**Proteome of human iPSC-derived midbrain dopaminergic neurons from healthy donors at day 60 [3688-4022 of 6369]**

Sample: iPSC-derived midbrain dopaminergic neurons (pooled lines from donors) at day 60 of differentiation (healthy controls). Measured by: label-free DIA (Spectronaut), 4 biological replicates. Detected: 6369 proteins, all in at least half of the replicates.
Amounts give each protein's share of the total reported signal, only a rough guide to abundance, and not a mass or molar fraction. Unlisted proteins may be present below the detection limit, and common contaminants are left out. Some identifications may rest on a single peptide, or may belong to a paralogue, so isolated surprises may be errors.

Cleavage and polyadenylation specificity factor subunit 4 (CPSF4) | 27 ppm
Mitogen-activated protein kinase kinase kinase kinase 5 (MAP4K5) | 27 ppm
Alpha/beta hydrolase domain-containing protein 17B (ABHD17B) | 27 ppm
Ly-6/neurotoxin-like protein 1 (LYNX1) | 27 ppm
Protein PALS2 (PALS2) | 27 ppm
(3R)-3-hydroxyacyl-CoA dehydrogenase (HSD17B8) | 27 ppm
Peptidyl-prolyl cis-trans isomerase FKBP14 (FKBP14) | 27 ppm
ADP-ribosylation factor-binding protein GGA3 (GGA3) | 27 ppm
Paraneoplastic antigen Ma2 (PNMA2) | 27 ppm
Conserved oligomeric Golgi complex subunit 6 (COG6) | 27 ppm
Disintegrin and metalloproteinase domain-containing protein 9 (ADAM9) | 27 ppm
Adenylate cyclase type 5 (ADCY5) | 27 ppm
Disco-interacting protein 2 homolog B (DIP2B) | 27 ppm
Vacuolar protein sorting-associated protein 41 homolog (VPS41) | 27 ppm
Solute carrier family 12 member 9 (SLC12A9) | 27 ppm
Tectonin beta-propeller repeat-containing protein 1 (TECPR1) | 27 ppm
Holocytochrome c-type synthase (HCCS) | 27 ppm
Clavesin-2 (CLVS2) | 27 ppm
Protein FAM9C (FAM9C/FAM9B) | 27 ppm
Deoxyribonuclease TATDN1 (TATDN1) | 27 ppm
CD2 antigen cytoplasmic tail-binding protein 2 (CD2BP2) | 27 ppm
Cleavage stimulation factor subunit 2 tau variant (CSTF2T) | 27 ppm
Peroxisomal acyl-coenzyme A oxidase 3 (ACOX3) | 26 ppm
Transcription elongation factor A protein-like 6 (TCEAL6) | 26 ppm
Transmembrane protein 179B (TMEM179B) | 26 ppm
Endoplasmic reticulum metallopeptidase 1 (ERMP1) | 26 ppm
Sodium/potassium-transporting ATPase subunit beta-2 (ATP1B2) | 26 ppm
Ubiquinol-cytochrome c reductase complex assembly factor 1 (UQCC1) | 26 ppm
Mitochondrial glutathione transporter SLC25A40 (SLC25A40) | 26 ppm
Chromosome alignment-maintaining phosphoprotein 1 (CHAMP1) | 26 ppm
Proteasome assembly chaperone 2 (PSMG2) | 26 ppm
KN motif and ankyrin repeat domain-containing protein 2 (KANK2) | 26 ppm
L-2-hydroxyglutarate dehydrogenase, mitochondrial (L2HGDH) | 26 ppm
1-phosphatidylinositol 3-phosphate 5-kinase (PIKFYVE) | 26 ppm
Paired mesoderm homeobox protein 1 (PRRX1) | 26 ppm
Tensin-1 (TNS1) | 26 ppm
Stathmin-4 (STMN4) | 26 ppm
Frizzled-1 (FZD1) | 26 ppm
Glypican-1 (GPC1) | 26 ppm
Uncharacterized protein FLJ45252 (Q6ZSR9) | 26 ppm
GDNF family receptor alpha-2 (GFRA2) | 26 ppm
Phosphatidylserine synthase 2 (PTDSS2) | 26 ppm
Pogo transposable element with KRAB domain (POGK) | 26 ppm
Mitochondrial outer membrane protein SLC25A46 (SLC25A46) | 26 ppm
Striatin-interacting protein 1 (STRIP1) | 26 ppm
Transmembrane protein 50A (TMEM50A) | 26 ppm
Nicotinamide/nicotinic acid mononucleotide adenylyltransferase 1 (NMNAT1) | 26 ppm
Filamin-A-interacting protein 1 (FILIP1) | 26 ppm
Phosphatidylinositol 3,4,5-trisphosphate 3-phosphatase and dual-specificity protein phosphatase PTEN (PTEN) | 26 ppm
Nuclear pore complex protein Nup85 (NUP85) | 26 ppm
Brefeldin A-inhibited guanine nucleotide-exchange protein 1 (ARFGEF1) | 26 ppm
RNA-binding protein FXR2 (FXR2) | 26 ppm
Thyroid receptor-interacting protein 11 (TRIP11) | 26 ppm
Very long chain fatty acid elongase 5 (ELOVL5) | 26 ppm
Gamma-aminobutyric acid receptor subunit beta-3 (GABRB3) | 26 ppm
Selenoprotein M (SELENOM) | 26 ppm
Non-histone chromosomal protein HMG-17 (HMGN2) | 26 ppm
Sodium/potassium-transporting ATPase subunit alpha-2 (ATP1A2) | 26 ppm
Epiplakin (EPPK1) | 26 ppm
Tetratricopeptide repeat protein 9A (TTC9) | 26 ppm
Calcitonin (CALCA) | 26 ppm
ATP-dependent clpX-like chaperone, mitochondrial (CLPX) | 26 ppm
Mitogen-activated protein kinase 9 (MAPK9) | 26 ppm
Syntaxin-4 (STX4) | 26 ppm
Sodium/hydrogen exchanger 7 (SLC9A7) | 26 ppm
RING finger protein 11 (RNF11) | 26 ppm
Mitofusin-1 (MFN1) | 26 ppm
Alpha-N-acetylgalactosaminide alpha-2,6-sialyltransferase 3 (ST6GALNAC3) | 26 ppm
Neogenin (NEO1) | 26 ppm
YTH domain-containing family protein 2 (YTHDF2) | 26 ppm
Dual specificity mitogen-activated protein kinase kinase 6 (MAP2K6) | 26 ppm
Polynucleotide 5'-hydroxyl-kinase NOL9 (NOL9) | 26 ppm
Optic atrophy 3 protein (OPA3) | 26 ppm
F-box only protein 44 (FBXO44) | 26 ppm
Cleavage and polyadenylation specificity factor subunit 3 (CPSF3) | 26 ppm
E3 ubiquitin-protein ligase RING2 (RNF2) | 26 ppm
WD repeat-containing protein 13 (WDR13) | 26 ppm
Sodium channel protein type 1 subunit alpha (SCN1A) | 26 ppm
Syntaxin-binding protein 3 (STXBP3) | 26 ppm
Leucine-rich repeat- and IQ domain-containing protein 1 (LRRIQ1) | 26 ppm
DNA replication licensing factor MCM4 (MCM4) | 26 ppm
Large ribosomal subunit protein uL14m (MRPL14) | 26 ppm
FLYWCH family member 2 (FLYWCH2) | 26 ppm
Sodium channel protein type 3 subunit alpha (SCN3A) | 26 ppm
Glucosamine 6-phosphate N-acetyltransferase (GNPNAT1) | 26 ppm
Enoyl-[acyl-carrier-protein] reductase, mitochondrial (MECR) | 26 ppm
Selenoprotein H (SELENOH) | 26 ppm
Uncharacterized protein C8orf34 (C8orf34) | 26 ppm
Endophilin-A1 (SH3GL2) | 26 ppm
Pinin (PNN) | 26 ppm
Calmodulin-regulated spectrin-associated protein 2 (CAMSAP2) | 25 ppm
COMM domain-containing protein 6 (COMMD6) | 25 ppm
Prostaglandin-H2 D-isomerase (PTGDS) | 25 ppm
Rhomboid domain-containing protein 2 (RHBDD2) | 25 ppm
Transmembrane protein 254 (TMEM254) | 25 ppm
Protocadherin Fat 4 (FAT4) | 25 ppm
DNA replication licensing factor MCM3 (MCM3) | 25 ppm
Disintegrin and metalloproteinase domain-containing protein 10 (ADAM10) | 25 ppm
WD repeat domain phosphoinositide-interacting protein 1 (WIPI1) | 25 ppm
Brefeldin A-inhibited guanine nucleotide-exchange protein 2 (ARFGEF2) | 25 ppm
SPRY domain-containing protein 7 (SPRYD7) | 25 ppm
CCR4-NOT transcription complex subunit 2 (CNOT2) | 25 ppm
Protein lin-28 homolog A (LIN28A) | 25 ppm
Protein Njmu-R1 (C17orf75) | 25 ppm
Guanine nucleotide-binding protein G(I)/G(S)/G(O) subunit gamma-5 (GNG5) | 25 ppm
Calcium uniporter protein, mitochondrial (MCU) | 25 ppm
2-oxoadipate dehydrogenase complex component E1 (DHTKD1) | 25 ppm
Cytosolic Fe-S cluster assembly factor NUBP2 (NUBP2) | 25 ppm
RING finger protein 214 (RNF214) | 25 ppm
Cytosolic Fe-S cluster assembly factor NUBP1 (NUBP1) | 25 ppm
General transcription factor 3C polypeptide 4 (GTF3C4) | 25 ppm
Podocalyxin (PODXL) | 25 ppm
Negative elongation factor B (NELFB) | 25 ppm
Frataxin, mitochondrial (FXN) | 25 ppm
Ral GTPase-activating protein subunit alpha-1 (RALGAPA1) | 25 ppm
Centriolar coiled-coil protein of 110 kDa (CCP110) | 25 ppm
BET1 homolog (BET1) | 25 ppm
Large ribosomal subunit protein bL17m (MRPL17) | 25 ppm
Aminoacylase-1 (ACY1) | 25 ppm
Troponin C, slow skeletal and cardiac muscles (TNNC1) | 25 ppm
Large ribosomal subunit protein mL38 (MRPL38) | 25 ppm
RalBP1-associated Eps domain-containing protein 1 (REPS1) | 25 ppm
Zinc finger CCCH domain-containing protein 15 (ZC3H15) | 25 ppm
RNA polymerase II subunit A C-terminal domain phosphatase SSU72 (SSU72) | 25 ppm
1-phosphatidylinositol 4,5-bisphosphate phosphodiesterase beta-1 (PLCB1) | 25 ppm
Probable E3 ubiquitin-protein ligase DTX3 (DTX3) | 25 ppm
Queuine tRNA-ribosyltransferase catalytic subunit 1 (QTRT1) | 25 ppm
Nuclear transcription factor Y subunit gamma (NFYC) | 25 ppm
NAD-dependent protein deacetylase sirtuin-3, mitochondrial (SIRT3) | 25 ppm
Translation initiation factor IF-2, mitochondrial (MTIF2) | 25 ppm
B-cell CLL/lymphoma 7 protein family member C (BCL7C) | 25 ppm
Large ribosomal subunit protein eL29 (RPL29) | 25 ppm
IQ motif and SEC7 domain-containing protein 2 (IQSEC2) | 25 ppm
Transforming acidic coiled-coil-containing protein 1 (TACC1) | 25 ppm
Large ribosomal subunit protein mL48 (MRPL48) | 25 ppm
Leucine-rich repeat flightless-interacting protein 2 (LRRFIP2) | 25 ppm
E3 ubiquitin-protein ligase RNF13 (RNF13) | 25 ppm
SHC-transforming protein 1 (SHC1) | 25 ppm
Endosome/lysosome-associated apoptosis and autophagy regulator 1 (ELAPOR1) | 25 ppm
Plexin-A2 (PLXNA2) | 25 ppm
Inverted formin-2 (INF2) | 25 ppm
von Willebrand factor A domain-containing protein 1 (VWA1) | 25 ppm
Mitochondrial import receptor subunit TOM22 homolog (TOMM22) | 25 ppm
Gigaxonin (GAN) | 25 ppm
Mitogen-activated protein kinase 14 (MAPK14) | 25 ppm
Iron-sulfur cluster transfer protein NUBPL (NUBPL) | 25 ppm
LysM and putative peptidoglycan-binding domain-containing protein 1 (LYSMD1) | 25 ppm
Vacuolar protein sorting-associated protein 37B (VPS37B) | 25 ppm
Inositol-tetrakisphosphate 1-kinase (ITPK1) | 25 ppm
3-keto-steroid reductase/17-beta-hydroxysteroid dehydrogenase 7 (HSD17B7) | 25 ppm
Methylthioribulose-1-phosphate dehydratase (APIP) | 25 ppm
Ubiquitin-like modifier-activating enzyme ATG7 (ATG7) | 25 ppm
Negative elongation factor A (NELFA) | 25 ppm
Nuclear pore complex protein Nup98-Nup96 (NUP98) | 25 ppm
Refilin-A (RFLNA) | 25 ppm
ATP-binding cassette sub-family F member 2 (ABCF2) | 25 ppm
Nuclear pore membrane glycoprotein 210 (NUP210) | 25 ppm
Transcription elongation factor A protein-like 4 (TCEAL4) | 25 ppm
Golgin subfamily A member 5 (GOLGA5) | 25 ppm
EKC/KEOPS complex subunit TPRKB (TPRKB) | 25 ppm
Selenocysteine-specific elongation factor (EEFSEC) | 25 ppm
E3 ubiquitin-protein ligase makorin-2 (MKRN2) | 25 ppm
Histone deacetylase 8 (HDAC8) | 25 ppm
Retinol dehydrogenase 14 (RDH14) | 25 ppm
DNA polymerase subunit gamma-2 (POLG2) | 25 ppm
5'-3' exoribonuclease 2 (XRN2) | 25 ppm
Peptide-N(4)-(N-acetyl-beta-glucosaminyl)asparagine amidase (NGLY1) | 25 ppm
Protein transport protein Sec31B (SEC31B) | 25 ppm
Vang-like protein 1 (VANGL1) | 25 ppm
Pleckstrin homology domain-containing family A member 1 (PLEKHA1) | 25 ppm
Chondroitin sulfate synthase 1 (CHSY1) | 25 ppm
Serine/threonine-protein kinase WNK1 (WNK1) | 24 ppm
Pre-mRNA-splicing factor ATP-dependent RNA helicase PRP16 (DHX38) | 24 ppm
Cysteine-rich and transmembrane domain-containing protein 1 (CYSTM1) | 24 ppm
ATP-binding cassette sub-family F member 1 (ABCF1) | 24 ppm
Angio-associated migratory cell protein (AAMP) | 24 ppm
Diphthine methyl ester synthase (DPH5) | 24 ppm
Sorbin and SH3 domain-containing protein 1 (SORBS1) | 24 ppm
Leucine-rich repeat transmembrane protein FLRT2 (FLRT2) | 24 ppm
E3 ubiquitin-protein ligase TRIP12 (TRIP12) | 24 ppm
Spermatid perinuclear RNA-binding protein (STRBP) | 24 ppm
Ubiquitin conjugation factor E4 B (UBE4B) | 24 ppm
Golgi reassembly-stacking protein 1 (GORASP1) | 24 ppm
Small ribosomal subunit protein bS6m (MRPS6) | 24 ppm
Glycine cleavage system H protein, mitochondrial (GCSH) | 24 ppm
Phosphatidylinositol 3,4,5-trisphosphate-dependent Rac exchanger 1 protein (PREX1) | 24 ppm
Transmembrane protein 87A (TMEM87A) | 24 ppm
Cytosolic carboxypeptidase 1 (AGTPBP1) | 24 ppm
Sphingolipid delta(4)-desaturase DES1 (DEGS1) | 24 ppm
Sorting nexin-15 (SNX15) | 24 ppm
SWI/SNF-related matrix-associated actin-dependent regulator of chromatin subfamily D member 3 (SMARCD3) | 24 ppm
Epithelial discoidin domain-containing receptor 1 (DDR1) | 24 ppm
Engulfment and cell motility protein 2 (ELMO2) | 24 ppm
Large ribosomal subunit protein mL65 (MRPS30) | 24 ppm
VPS10 domain-containing receptor SorCS3 (SORCS3) | 24 ppm
Histone acetyltransferase type B catalytic subunit (HAT1) | 24 ppm
Alanine--tRNA ligase, mitochondrial (AARS2) | 24 ppm
Tetratricopeptide repeat protein 5 (TTC5) | 24 ppm
SWI/SNF-related matrix-associated actin-dependent regulator of chromatin subfamily A member 5 (SMARCA5) | 24 ppm
Golgin subfamily A member 7 (GOLGA7) | 24 ppm
Elongator complex protein 3 (ELP3) | 24 ppm
Egl nine homolog 1 (EGLN1) | 24 ppm
Large ribosomal subunit protein uL4m (MRPL4) | 24 ppm
Protein TANC2 (TANC2) | 24 ppm
Protein Red (IK) | 24 ppm
Mammalian ependymin-related protein 1 (EPDR1) | 24 ppm
4-hydroxyphenylpyruvate dioxygenase (HPD) | 24 ppm
Calcium-independent phospholipase A2-gamma (PNPLA8) | 24 ppm
Fragile X messenger ribonucleoprotein 1 (FMR1) | 24 ppm
UPF0449 protein C19orf25 (C19orf25) | 24 ppm
START domain-containing protein 10 (STARD10) | 24 ppm
Agrin (AGRN) | 24 ppm
E3 ubiquitin/ISG15 ligase TRIM25 (TRIM25) | 24 ppm
Vacuolar protein sorting-associated protein 8 homolog (VPS8) | 24 ppm
Peptidyl-prolyl cis-trans isomerase E (PPIE) | 24 ppm
AN1-type zinc finger protein 6 (ZFAND6) | 24 ppm
Rab proteins geranylgeranyltransferase component A 2 (CHML) | 24 ppm
Tyrosine-protein kinase transmembrane receptor ROR2 (ROR2) | 24 ppm
NADH dehydrogenase [ubiquinone] 1 alpha subcomplex subunit 3 (NDUFA3) | 24 ppm
Pumilio homolog 1 (PUM1) | 24 ppm
GTP-binding protein Di-Ras2 (DIRAS2) | 24 ppm
Glomulin (GLMN) | 24 ppm
Ceramide transfer protein (CERT1) | 24 ppm
Adhesion G protein-coupled receptor L2 (ADGRL2) | 24 ppm
Protein phosphatase 2C-like domain-containing protein 1 (PP2D1) | 24 ppm
ADP-ribosylation factor-like protein 15 (ARL15) | 24 ppm
Importin subunit alpha-5 (KPNA1) | 24 ppm
Protein phosphatase 1H (PPM1H) | 24 ppm
Legumain (LGMN) | 24 ppm
Activity-dependent neuroprotector homeobox protein (ADNP) | 24 ppm
Protein HGH1 homolog (HGH1) | 24 ppm
Scavenger receptor class B member 1 (SCARB1) | 24 ppm
WD repeat-containing protein 26 (WDR26) | 24 ppm
Protein AAR2 homolog (AAR2) | 24 ppm
Lysine-specific histone demethylase 1A (KDM1A) | 24 ppm
Conserved oligomeric Golgi complex subunit 5 (COG5) | 24 ppm
Ribosome biogenesis protein WDR12 (WDR12) | 24 ppm
Branched-chain alpha-ketoacid dehydrogenase kinase (BCKDK) | 24 ppm
Protein lin-7 homolog B (LIN7B) | 24 ppm
Gamma-tubulin complex component 2 (TUBGCP2) | 24 ppm
Ankyrin repeat and SAM domain-containing protein 1A (ANKS1A) | 24 ppm
Armadillo repeat-containing X-linked protein 2 (ARMCX2) | 24 ppm
Transmembrane protein 9B (TMEM9B) | 24 ppm
Nuclear pore complex protein Nup214 (NUP214) | 24 ppm
Retinol dehydrogenase 10 (RDH10) | 23 ppm
Protocadherin beta-2 (PCDHB2) | 23 ppm
Vesicle transport protein SFT2B (SFT2D2) | 23 ppm
Zinc finger CCCH domain-containing protein 7B (ZC3H7B) | 23 ppm
FHF complex subunit HOOK interacting protein 2A (FHIP2A) | 23 ppm
Four and a half LIM domains protein 3 (FHL3) | 23 ppm
FK506-binding protein 15 (FKBP15) | 23 ppm
Semaphorin-3C (SEMA3C) | 23 ppm
Ubiquitin thioesterase otulin (OTULIN) | 23 ppm
Growth arrest-specific protein 6 (GAS6) | 23 ppm
Translation initiation factor eIF2B subunit beta (EIF2B2) | 23 ppm
Myeloid-associated differentiation marker (MYADM) | 23 ppm
Mitochondrial Rho GTPase 2 (RHOT2) | 23 ppm
Gamma-aminobutyric acid receptor-associated protein (GABARAP) | 23 ppm
c-Myc-binding protein (MYCBP) | 23 ppm
von Willebrand factor A domain-containing protein 8 (VWA8) | 23 ppm
BRISC and BRCA1-A complex member 2 (BABAM2) | 23 ppm
MAP kinase-activating death domain protein (MADD) | 23 ppm
Elastin (ELN) | 23 ppm
Casein kinase I isoform alpha (CSNK1A1) | 23 ppm
Receptor-type tyrosine-protein phosphatase O (PTPRO) | 23 ppm
Glial cell line-derived neurotrophic factor (GDNF) | 23 ppm
Regulating synaptic membrane exocytosis protein 3 (RIMS3) | 23 ppm
Phosphoglucomutase-like protein 5 (PGM5) | 23 ppm
General transcription factor IIF subunit 1 (GTF2F1) | 23 ppm
TSC22 domain family protein 2 (TSC22D2) | 23 ppm
E3 ubiquitin-protein ligase RING1 (RING1) | 23 ppm
Insulin-like growth factor 2 (IGF2) | 23 ppm
Endosialin (CD248) | 23 ppm
Necdin (NDN) | 23 ppm
Serine/threonine-protein kinase TAO1 (TAOK1) | 23 ppm
Dol-P-Man:Man(7)GlcNAc(2)-PP-Dol alpha-1,6-mannosyltransferase (ALG12) | 23 ppm
RB1-inducible coiled-coil protein 1 (RB1CC1) | 23 ppm
Integrin beta-4 (ITGB4) | 23 ppm
DCC-interacting protein 13-beta (APPL2) | 23 ppm
Protein SCAI (SCAI) | 23 ppm
Merlin (NF2) | 23 ppm
Succinate dehydrogenase cytochrome b560 subunit, mitochondrial (SDHC) | 23 ppm
Transmembrane protein 19 (TMEM19) | 23 ppm
Ubiquitin carboxyl-terminal hydrolase 39 (USP39) | 23 ppm
Trans-3-hydroxy-L-proline dehydratase (L3HYPDH) | 23 ppm
Voltage-dependent L-type calcium channel subunit beta-3 (CACNB3) | 23 ppm
Calmodulin-regulated spectrin-associated protein 3 (CAMSAP3) | 23 ppm
CCN family member 2 (CCN2) | 23 ppm
RNA-binding protein 26 (RBM26) | 23 ppm
Protein cholesin (CHLSN) | 23 ppm
BRI3-binding protein (BRI3BP) | 23 ppm
Acyl-coenzyme A diphosphatase FITM2 (FITM2) | 23 ppm
Probable E3 ubiquitin-protein ligase HECTD4 (HECTD4) | 23 ppm
Phosducin-like protein 3 (PDCL3) | 23 ppm
THO complex subunit 1 (THOC1) | 23 ppm
Ras-related GTP-binding protein C (RRAGC) | 23 ppm
Syndecan-1 (SDC1) | 23 ppm
Ubiquitin-conjugating enzyme E2 G2 (UBE2G2) | 23 ppm
Large ribosomal subunit protein uL10m (MRPL10) | 23 ppm
Solute carrier family 22 member 23 (SLC22A23) | 23 ppm
Rho GTPase-activating protein 5 (ARHGAP5) | 23 ppm
RalA-binding protein 1 (RALBP1) | 23 ppm
5'-AMP-activated protein kinase subunit beta-2 (PRKAB2) | 23 ppm
Ephrin type-B receptor 6 (EPHB6) | 23 ppm
Intracellular hyaluronan-binding protein 4 (HABP4) | 23 ppm
PALM2-AKAP2 fusion protein (PALM2AKAP2) | 23 ppm
Beta-1,3-glucosyltransferase (B3GLCT) | 23 ppm
PTB-containing, cubilin and LRP1-interacting protein (PID1) | 23 ppm
Peptidylprolyl isomerase domain and WD repeat-containing protein 1 (PPWD1) | 23 ppm
Attractin (ATRN) | 23 ppm
Secernin-2 (SCRN2) | 22 ppm
Sodium/calcium exchanger 1 (SLC8A1) | 22 ppm
NADH-ubiquinone oxidoreductase chain 3 (MT-ND3) | 22 ppm
Testis-expressed protein 264 (TEX264) | 22 ppm
Bifunctional peptidase and (3S)-lysyl hydroxylase JMJD7 (JMJD7) | 22 ppm
Transmembrane protein 222 (TMEM222) | 22 ppm
Secretory carrier-associated membrane protein 2 (SCAMP2) | 22 ppm
HLA class I histocompatibility antigen, C alpha chain (HLA-C) | 22 ppm
Oxysterol-binding protein-related protein 1 (OSBPL1A) | 22 ppm
Ras-related protein Rab-9A (RAB9A) | 22 ppm
TRAF-type zinc finger domain-containing protein 1 (TRAFD1) | 22 ppm
GPN-loop GTPase 1 (GPN1) | 22 ppm
5-taurinomethyluridine-[tRNA] synthase subunit GTPB3, mitochondrial (GTPBP3) | 22 ppm
Syntaxin-binding protein 5 (STXBP5) | 22 ppm
CGG triplet repeat-binding protein 1 (CGGBP1) | 22 ppm
Large ribosomal subunit protein mL53 (MRPL53) | 22 ppm
Calcium uptake protein 2, mitochondrial (MICU2) | 22 ppm
Protein unc-119 homolog B (UNC119B) | 22 ppm
FACT complex subunit SPT16 (SUPT16H) | 22 ppm
Acyl-CoA:lysophosphatidylglycerol acyltransferase 1 (LPGAT1) | 22 ppm
Ankyrin repeat domain-containing protein 24 (ANKRD24) | 22 ppm
Delta-sarcoglycan (SGCD) | 22 ppm
DNA replication licensing factor MCM6 (MCM6) | 22 ppm
Complex I assembly factor TMEM126B, mitochondrial (TMEM126B) | 22 ppm
Glutamate receptor 4 (GRIA4) | 22 ppm